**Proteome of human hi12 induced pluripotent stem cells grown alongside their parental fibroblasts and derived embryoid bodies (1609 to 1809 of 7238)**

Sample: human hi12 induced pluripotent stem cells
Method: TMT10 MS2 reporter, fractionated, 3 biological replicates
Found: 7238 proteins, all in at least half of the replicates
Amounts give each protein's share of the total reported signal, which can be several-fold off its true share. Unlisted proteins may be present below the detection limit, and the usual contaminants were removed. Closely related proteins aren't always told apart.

gene	amount (%)
KNTC1	0.017
MTPAP	0.017
OCIAD1	0.017
EIF3J	0.017
ALYREF	0.017
MARCKSL1	0.017
STAU2	0.017
EIF3F	0.017
TMEM214	0.017
IVNS1ABP	0.017
AACS	0.017
AKAP17A	0.017
PITPNB	0.017
RPRD2	0.017
APP	0.017
DYNC1I2	0.017
SIPA1L1	0.017
MMUT	0.017
DDAH2	0.017
BIRC6	0.017
NUP107	0.017
HAT1	0.017
AGFG1	0.017
CPD	0.017
UBFD1	0.017
HMOX2	0.017
DDX56	0.017
GINS4	0.017
NDUFA9	0.017
XRCC1	0.017
ENSA	0.017
LYPLA2	0.017
RCN1	0.017
TARDBP	0.017
PPP1CA	0.017
MTA3	0.017
TRIP13	0.017
NAP1L1	0.017
POP1	0.017
AAMP	0.017
DNAJB12	0.017
SNRPA	0.017
SRSF4	0.017
HMGB2	0.017
FABP3	0.017
CXADR	0.017
KIN	0.017
PHF6	0.017
UBE2C	0.017
RAP1GAP2	0.017
EIF2AK4	0.017
PINX1	0.017
QSER1	0.017
IKBKG	0.017
METTL14	0.017
CETN2	0.017
CNN1	0.017
OSBPL9	0.017
ARIH2	0.017
NSD2	0.017
CTH	0.017
CHEK1	0.017
TXNRD1	0.017
EPHA1	0.017
PPFIBP1	0.017
USP11	0.017
DNAJB6	0.017
ZNHIT6	0.017
NIF3L1	0.017
RBM19	0.017
BUB1	0.017
PLIN3	0.017
RPN2	0.017
IRGQ	0.017
SRP9	0.017
PSMB5	0.017
GPATCH8	0.017
FAM111B	0.017
TNPO3	0.017
GADD45GIP1	0.017
PSMD4	0.017
DBI	0.017
PNISR	0.017
ILK	0.017
RPL36A	0.017
ATL2	0.017
PPIH	0.017
PWP1	0.017
METTL16	0.017
MOGS	0.017
GALNT1	0.017
EXOSC8	0.017
SPTBN2	0.017
COX16/SYNJ2BP	0.017
PGP	0.017
ZNF281	0.017
OAT	0.017
LRRN1	0.017
CD2BP2	0.017
CCN1	0.017
CUL4A	0.017
BAG2	0.017
MAP7D3	0.017
AKR1B1	0.017
AP1G1	0.017
C2CD5	0.017
MED1	0.017
FTL	0.017
HADHB	0.017
RSU1	0.017
UBE2M	0.017
VAPB	0.017
AK3	0.017
PCF11	0.017
DNAJC13	0.017
TMOD3	0.017
SYNE1	0.017
SLC25A24	0.016
NOPCHAP1	0.016
USP36	0.016
TIMM13	0.016
G3BP2	0.016
CNPY2	0.016
SNX1	0.016
TUBB	0.016
SCYL1	0.016
XPC	0.016
PGAM5	0.016
TMTC3	0.016
TXN	0.016
INTS13	0.016
VPS4B	0.016
PARP2	0.016
RPS27L	0.016
PIK3R4	0.016
MCU	0.016
TWF2	0.016
ATP1B3	0.016
PDAP1	0.016
TRAPPC8	0.016
GCC1	0.016
SLC4A1AP	0.016
MARK2	0.016
GSS	0.016
CTSC	0.016
XPNPEP1	0.016
NUP54	0.016
ELOB	0.016
MFN1	0.016
RTN4	0.016
FARSA	0.016
LAMA1	0.016
ANKHD1	0.016
CUX1	0.016
YY1	0.016
EXOC7	0.016
NOP53	0.016
SORT1	0.016
ANXA11	0.016
IDH2	0.016
CWC15	0.016
CSRP2	0.016
DHFR	0.016
NIBAN1	0.016
TAF6	0.016
CNBP	0.016
DRG1	0.016
RPL22	0.016
GOT1	0.016
CAPZA1	0.016
CNOT2	0.016
C9orf78	0.016
NCBP1	0.016
EIF6	0.016
UCHL5	0.016
SMG6	0.016
DNAJC9	0.016
PDCD5	0.016
FKBP15	0.016
WASF2	0.016
EIF2B3	0.016
BAIAP2	0.016
DLG5	0.016
SUGP1	0.016
NCDN	0.016
NQO1	0.016
CDC27	0.016
BCAS2	0.016
FBLIM1	0.016
TRIM33	0.016
PALM2AKAP2	0.016
LEMD3	0.016
SACM1L	0.016
DAP3	0.016
ATP5F1E/ATP5F1EP2	0.016
CNOT10	0.016
STXBP3	0.016
AKR1A1	0.016
FMR1	0.016
HMGB3	0.016
FOXRED1	0.016